**Nifk MKI67 FHA domain-interacting nucleolar phosphoprotein, Mus musculus (entries 1 to 153 of 306)**

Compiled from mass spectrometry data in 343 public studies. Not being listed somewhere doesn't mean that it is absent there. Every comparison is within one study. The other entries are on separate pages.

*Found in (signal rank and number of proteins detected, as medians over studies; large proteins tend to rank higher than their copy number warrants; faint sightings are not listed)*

• BMA3.1A7 cells; no. 370 of 5500 (1 study)
• J774A.1 cells; no. 420 of 5900 (1 study)
• CGR8 cells; no. 440 of 6000 (1 study)
• pluripotent stem cells; no. 500 of 7000 (1 study)
• ML-1 cells; no. 690 of 7000 (1 study)
• Pfa1 cells; no. 560 of 4100 (1 study)
• CD8+ T cells; no. 790 of 6500 (15 studies, middle half 660 to 1500)
• IMG microglial cells; no. 890 of 7700 (2 studies, 740 to 1100)
• E0771 cells; no. 800 of 6000 (1 study)
• LLC cells; no. 780 of 5500 (1 study)
• retinal progenitor cells; no. 750 of 4700 (1 study)
• immortalized bone marrow-derived macrophages; no. 740 of 4400 (5 studies, 530 to 1300)
• Neuro-2a cells; no. 820 of 5200 (4 studies, 750 to 1200)
• embryonic stem cells; no. 810 of 4900 (24 studies, middle half 580 to 1000)
• MEF cells; no. 870 of 5100 (1 study)
• Hepa 1-6 cells; no. 1100 of 7800 (1 study)
• blood progenitor cells; no. 1100 of 8300 (1 study)
• gastruloids; no. 890 of 5000 (1 study)
• colon epithelium (Mus musculus with Citrobacter rodentium); no. 1000 of 6300 (1 study)
• somites; no. 1100 of 7500 (1 study)
• posterior presomitic mesoderm; no. 1100 of 7400 (1 study)
• anterior presomitic mesoderm; no. 1100 of 7500 (1 study)
• Th2 cells; no. 1100 of 7200 (2 studies, 840 to 1400)
• LM3 cells; no. 1000 of 5800 (1 study)
• preCFU-E bone marrow progenitors; no. 920 of 4400 (1 study)
• Ba/F3 cells; no. 990 of 4900 (3 studies, 790 to 1600)
• embryo; no. 1100 of 5700 (1 study)
• primary myoblasts; no. 1000 of 5000 (2 studies, 830 to 1200)
• cancer-associated fibroblasts; no. 1100 of 5500 (1 study)
• B16 cells; no. 1100 of 5600 (1 study)
• kidney medullary cells; no. 980 of 4200 (1 study)
• immortalized macrophages; no. 1100 of 4900 (1 study)
• CT26 cells; no. 710 of 2100 (1 study)
• muscle satellite cells; no. 820 of 2700 (1 study)
• cytotoxic T cells; no. 1300 of 6600 (5 studies, 1000 to 1600)
• mammary tumor cells; no. 840 of 2700 (1 study)
• lung tumor-derived cells; no. 680 of 1800 (1 study)
• preMegE bone marrow progenitors; no. 1100 of 4200 (1 study)
• naive CD8+ T cells; no. 1100 of 4700 (2 studies, 850 to 1400)
• spermatogonia; no. 1300 of 5900 (2 studies)
• RAW264.7 cells; no. 1200 of 4900 (5 studies, 590 to 1500)
• head; no. 1300 of 5800 (1 study)
• pancreatic cancer organoids; no. 1200 of 5100 (1 study)
• mIMCD-3 cells; no. 1200 of 5100 (2 studies, 1000 to 1400)
• small cell lung cancer cells; no. 1300 of 5700 (1 study)
• activated B cells; no. 1500 of 7800 (2 studies, 740 to 2300)
• subcutaneous adipose tissue; no. 1600 of 8700 (1 study)
• activated CD4+ T cells; no. 1200 of 4600 (2 studies)
• leukemia stem cells; no. 1400 of 6100 (2 studies, 900 to 1800)
• Pfa1 embryonic fibroblasts; no. 770 of 1900 (1 study)
• NIH-3T3 cells; no. 1300 of 4900 (7 studies, 520 to 1300)
• spermatocytes; no. 1500 of 7000 (1 study)
• NCU10K cells; no. 1100 of 3600 (1 study)
• BV-2 cells; no. 1400 of 6100 (4 studies, 740 to 1500)
• fetal liver HSPCs; no. 1200 of 3800 (1 study)
• CD4+ T cells; no. 1600 of 6600 (8 studies, middle half 1400 to 2400)
• tenocytes; no. 1600 of 6200 (1 study)
• RIL-175 cells; no. 880 of 1900 (1 study)
• marginal zone B cells; no. 1400 of 4900 (1 study)
• splenic marginal zone B cells; no. 1400 of 4900 (1 study)
• fibroblasts; no. 1600 of 6400 (2 studies, 1200 to 2100)
• activated splenocytes; no. 1400 of 5000 (1 study)
• C2C12 cells; no. 1600 of 6100 (2 studies, 1400 to 1800)
• visceral adipose tissue; no. 1900 of 8700 (1 study)
• hematopoietic progenitor cells; no. 1700 of 6600 (1 study)
• hepatoma cells; no. 1900 of 8600 (1 study)
• embryonic fibroblasts; no. 1400 of 4700 (23 studies, middle half 1200 to 1800)
• osteoclasts; no. 1200 of 3400 (1 study)
• MutuDC cells; no. 1700 of 6400 (1 study)
• B16-F10 cells; no. 1800 of 7400 (1 study)
• Y1 cells; no. 1300 of 3400 (1 study)
• blastocyst; no. 1400 of 4300 (4 studies, 1200 to 1800)
• Hoxb8-FL cells; no. 1100 of 2600 (1 study)
• bEnd.3 cells; no. 1700 of 5600 (1 study)
• intestinal epithelial cells; no. 1900 of 7300 (1 study)
• pre-B cells; no. 1200 of 3000 (2 studies, 940 to 1500)
• T-cell blasts; no. 1500 of 4100 (1 study)
• calvarial osteoblasts; no. 1600 of 4800 (1 study)
• natural killer cells; no. 1600 of 4600 (2 studies, 1300 to 1800)
• bone marrow monocytes; no. 1500 of 4100 (1 study)
• RAW264.7 cells (Mus musculus with Streptococcus suis); no. 1300 of 2800 (1 study)
• T cells; no. 1900 of 6100 (3 studies, 1300 to 2700)
• iKras PDAC cells; no. 1700 of 5100 (1 study)
• lineage-negative bone marrow cells; no. 1500 of 4000 (1 study)
• Th17 cells; no. 1700 of 4600 (2 studies, 1100 to 2200)
• pancreatic cancer cells; no. 2100 of 7100 (1 study)
• N9 microglia; no. 2000 of 6300 (1 study)
• naive CD4+ T cells; no. 1600 of 3800 (3 studies, 1300 to 1800)
• Hoxb8 progenitor cells; no. 1700 of 4800 (1 study)
• pancreatic epithelial cells; no. 1900 of 5400 (1 study)
• lymph node T cells; no. 2100 of 7000 (1 study)
• CLU177 cells; no. 1700 of 4100 (1 study)
• neural stem cells; no. 1700 of 4000 (3 studies, 1300 to 2600)
• spleen B cells; no. 2000 of 5900 (2 studies, 1900 to 2200)
• muscle stem cells; no. 2100 of 5900 (2 studies, 1900 to 2200)
• thymus; no. 2400 of 7900 (2 studies)
• lung tumor; no. 1900 of 5000 (2 studies)
• small intestine; no. 2000 of 5200 (1 study)
• spinal cord neural stem cells; no. 2000 of 5400 (1 study)
• small intestine epithelium; no. 2000 of 4900 (1 study)
• spleen T cells; no. 1600 of 3300 (1 study)
• induced regulatory T cells; no. 1700 of 3800 (1 study)
• neuroblastoma tumor; no. 2600 of 8200 (2 studies, 2000 to 3100)
• peritoneal mast cells; no. 2000 of 4700 (1 study)
• MIN6 cells; no. 2600 of 8300 (1 study)
• colon epithelial cells; no. 2400 of 6800 (3 studies, 2100 to 3300)
• GT1-7 cells; no. 1900 of 4200 (1 study)
• intestinal organoids; no. 2200 of 5300 (2 studies, 1700 to 2600)
• B cells; no. 2300 of 6000 (3 studies, 940 to 3400)
• peritoneal exudate cells; no. 2000 of 4700 (1 study)
• NSC-34 cells; no. 2400 of 6300 (1 study)
• intestinal crypts; no. 1800 of 3800 (2 studies, 1400 to 2300)
• MH22a cells; no. 2400 of 6300 (1 study)
• pancreas; no. 2600 of 7400 (2 studies)
• cortical neurons; no. 2300 of 5800 (4 studies, 1400 to 3500)
• glomerulus; no. 2600 of 7400 (2 studies, 2600 to 2700)
• mast cells; no. 2500 of 6600 (1 study)
• spleen; no. 2700 of 7500 (9 studies, middle half 2000 to 3400)
• activated T cells; no. 1500 of 2300 (1 study)
• AML cells; no. 2400 of 5600 (1 study)
• mini-oocytes; no. 2500 of 6000 (1 study)
• 3T3-L1 adipocytes; no. 1700 of 3000 (1 study)
• ovary; no. 2700 of 6900 (2 studies, 2600 to 2800)
• pericytes; no. 2300 of 5000 (1 study)
• lung fibroblasts; no. 2800 of 7100 (1 study)
• liver-recruited macrophages; no. 2300 of 4600 (1 study)
• AML12 cells; no. 2100 of 4100 (3 studies, 1700 to 2200)
• microglia; no. 2800 of 7200 (4 studies, 340 to 6700)
• bone marrow-derived macrophages; no. 2600 of 6200 (7 studies, 1800 to 4400)
• peritoneal macrophages; no. 2800 of 6800 (1 study)
• γδT17 cells; no. 2600 of 6100 (1 study)
• spinal cord stem cell cultures; no. 2400 of 4900 (1 study)
• lung adenocarcinoma cells; no. 2600 of 5500 (1 study)
• spinal cord macrophages; no. 3300 of 8400 (1 study)
• cardiac outflow tract; no. 2800 of 6200 (1 study)
• colon (Mus musculus with Citrobacter rodentium); no. 2500 of 4700 (1 study)
• paw skin; no. 3000 of 6900 (2 studies, 2900 to 3200)
• inhibitory forebrain neurons; no. 2300 of 3800 (1 study)
• cultured microglia; no. 3100 of 7000 (1 study)
• Paneth cells; no. 2500 of 4600 (1 study)
• neocortex; no. 2600 of 5100 (1 study)
• hepatocytes; no. 3000 of 6600 (3 studies, 1100 to 3400)
• skin fibroblasts; no. 2700 of 5400 (1 study)
• bone marrow pro/pre-B cells; no. 2400 of 4200 (1 study)
• Paneth cells (Mus musculus with Salmonella enterica); no. 2500 of 4600 (1 study)
• embryo head; no. 3200 of 7400 (1 study)
• gastric epithelial cells; no. 2600 of 4400 (1 study)
• pancreatic islets; no. 3600 of 8400 (3 studies, 3400 to 4900)
• Hoxb8-derived macrophages; no. 2800 of 5100 (2 studies, 2100 to 3600)
• splenic red pulp macrophages; no. 3400 of 6400 (1 study)
• forebrain excitatory neurons; no. 2900 of 4700 (1 study)
• heart; no. 3200 of 5300 (2 studies, 2200 to 4100)
• testis; no. 4100 of 8900 (2 studies, 3000 to 5300)